== Mus musculus Kelch domain-containing protein 2 (Klhdc2) ==

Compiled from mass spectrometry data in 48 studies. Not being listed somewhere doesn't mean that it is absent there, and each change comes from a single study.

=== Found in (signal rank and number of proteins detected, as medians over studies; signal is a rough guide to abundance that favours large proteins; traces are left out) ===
MIN6 cells — no. 1000 of 8300 (1 study)
oocytes — no. 1700 of 2800 (2 studies, 1100 to 2300)
full-grown oocytes — no. 2000 of 3800 (2 studies, 1700 to 2300)
somites — no. 2800 of 7500 (1 study)
neocortex — no. 2400 of 5100 (1 study)
MII oocytes — no. 2500 of 5200 (3 studies, 860 to 3600)
anterior presomitic mesoderm — no. 3200 of 7500 (1 study)
retinal progenitor cells — no. 2600 of 4700 (1 study)
ML-1 cells — no. 3300 of 7000 (1 study)
spinal cord neural stem cells — no. 2900 of 5400 (1 study)
neuroblastoma tumor — no. 3700 of 8200 (2 studies, 3300 to 4100)
muscle stem cells — no. 3500 of 6900 (1 study)
late 1-cell embryo — no. 3000 of 5200 (2 studies, 2800 to 3300)
mini-oocytes — no. 3300 of 6000 (1 study)
cortical neurons — no. 3600 of 6900 (1 study)
embryonic cerebral cortex — no. 3400 of 6200 (2 studies, 2700 to 4200)
embryonic fibroblasts — no. 4100 of 8800 (3 studies, 4100 to 5500)
posterior presomitic mesoderm — no. 3800 of 7400 (1 study)
retina — no. 3600 of 6100 (1 study)
head — no. 3500 of 5800 (1 study)
neural progenitor cells — no. 3800 of 6300 (1 study)
spinal cord stem cell cultures — no. 4200 of 7700 (1 study)
embryo — no. 3700 of 5700 (1 study)
embryo head — no. 4200 of 7400 (1 study)
B16-F10 cells — no. 4200 of 7400 (1 study)
spermatogonia — no. 4400 of 7300 (1 study)
CD8+ T cells — no. 4600 of 7700 (3 studies, 4200 to 5200)
Th2 cells — no. 4900 of 7200 (1 study)
C2C12 cells — no. 5000 of 7200 (1 study)
subcutaneous adipose tissue — no. 5700 of 8700 (1 study)
visceral adipose tissue — no. 5700 of 8700 (1 study)
thalamus — no. 5900 of 8800 (1 study)

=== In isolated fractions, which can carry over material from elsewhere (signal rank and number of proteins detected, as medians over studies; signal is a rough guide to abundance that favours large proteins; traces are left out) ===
embryonic stem cells, chromatin — no. 1500 of 7900 (1 study)

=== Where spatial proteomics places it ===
cytoplasm (UniProt gives nucleus) — liver

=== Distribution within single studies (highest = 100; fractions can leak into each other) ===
fractions of neural stem cells: cytosol 100, whole 53, nucleus 25

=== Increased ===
primary B cells from mouse lymph nodes, activated in culture; LPS + IL-4 stimulation vs naive: quantified only in LPS + IL-4 (n=3)
primary B cells from mouse lymph nodes; activated vs naive: quantified only in Activated control (n=3)
CD19+ B cells sorted from lymph nodes of adult C57BL/6 mice; LPS and IL-4 (24 h) vs naive: quantified only in LPS + IL-4 (n=3)
B cells purified from lymph nodes of adult C57BL/6 mice; anti-CD40 + IL-4 (40 h) vs naive: quantified only in CD40 + IL-4 (n=3)
B cells purified from lymph nodes of adult C57BL/6 mice; anti-IgM + anti-CD40 + IL-4 (40 h) vs naive: quantified only in IgM + CD40 + IL-4 (n=3)
B cells purified from lymph nodes of adult C57BL/6 mice; anti-IgM + IL-4 (40 h) vs naive: quantified only in IgM + IL-4 (n=3)
mouse C3H10T1/2 cells; Acly shRNA knockdown vs control: 1.5× (n=3)
primary CD4+ T cells from mice transduced with an empty vector; CD3/CD28 activation for 24 h vs non-stimulated, empty vector: 1.9× (n=4)
primary CD4+ T cells from mice transduced with an empty vector; CD3/CD28 activation for 48 h vs non-stimulated, empty vector: 2.1× (n=4)
CD8+ T cells from wild-type mice; CD3/CD28 stimulation for 48 h vs not stimulated, Foxk1 knockout: 2.8× (n=4)
immortalized mouse embryonic fibroblasts; Lonp1 siRNA knockdown (48 h) vs non-targeting siRNA: quantified only in LONP1 KD (n=3)
mouse E14Tg2a embryonic stem cells; serum/LIF steady state vs 2iL ground state: 1.9× (n=3)
mouse E14Tg2a embryonic stem cells; 2iL to serum/LIF for 7 days vs 2iL: 1.7× (n=3)
mouse embryonic stem cell-derived gastruloids; 96 h vs 0 h: 1.6× (n=3)
mouse embryonic stem cell-derived gastruloids; 120 h vs 0 h: 1.8× (n=3)
oocytes isolated from mouse ovaries; postnatal day 10 vs day 5: 1.9× (n=6)

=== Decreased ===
in vitro activated cytotoxic T lymphocytes from mouse, maintained in IL-2; cycloheximide vs none, during 4.5 h anti-CD3 restimulation, wild type: 2.3× (n=4)
mouse embryonic fibroblasts with wild-type eIF2α (S/S); 200 nM halofuginone (5 h) vs untreated, in eIF2α S/S cells: 1.7× (n=2)
mouse embryonic fibroblasts with non-phosphorylatable eIF2α (S51A, A/A); 200 nM halofuginone (5 h) vs untreated, in eIF2α A/A cells: 1.7× (n=2)
livers of adult female mice after 24 h fasting; hepatocyte Tsc1 knockout with RagA GTP vs wild type: 1.4× (n=4)
oocyte-like cells (mini-oocytes) induced in culture from mouse embryonic stem cells vs fully grown oocytes collected from ovaries of mice; 4F mini-oocytes (day 21) vs in vivo fully grown oocytes: 3.8× (n=3)
oocyte-like cells (mini-oocytes) induced in culture from mouse embryonic stem cells vs fully grown oocytes collected from ovaries of mice; 8F mini-oocytes (day 21) vs in vivo fully grown oocytes: 3× (n=3)
spleen of C57BL/6J mice; 4 weeks vs 1 week of age: 2.3× (n=10)
spleen of C57BL/6J mice; 8 weeks vs 4 weeks of age: 2.1× (n=10)

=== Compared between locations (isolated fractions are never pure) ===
mouse neural stem cells; nucleus vs whole cell input: 2.1× lower (n=4)
mouse neural stem cells; nucleus vs cytosol: 4× lower (n=4)